Trypanosoma cruzi Isopentenyl-diphosphate delta-isomerase (C4B63_2g354)

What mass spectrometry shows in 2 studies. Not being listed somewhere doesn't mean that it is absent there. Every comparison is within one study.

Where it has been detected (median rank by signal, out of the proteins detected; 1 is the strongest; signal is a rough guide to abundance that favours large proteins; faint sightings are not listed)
• trypomastigotes  rank 100 of 2300 (1 study)
• cultured cells  rank 260 of 3200 (1 study)

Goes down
• metacyclic trypomastigotes vs epimastigotes — Trypanosoma cruzi Sylvio X10 metacyclic trypomastigotes purified from culture vs Trypanosoma cruzi Sylvio X10 epimastigotes from axenic culture — 3.3-fold (n=4)
• amastigotes vs epimastigotes — Trypanosoma cruzi Sylvio X10 amastigotes purified from infected H9-C2 cardiomyocyte cultures vs Trypanosoma cruzi Sylvio X10 epimastigotes from axenic culture — 10-fold (n=4)
• cell-derived trypomastigotes vs epimastigotes — Trypanosoma cruzi Sylvio X10 cell culture-derived trypomastigotes from infected H9-C2 cardiomyocyte cultures vs Trypanosoma cruzi Sylvio X10 epimastigotes from axenic culture — 2.8-fold (n=4)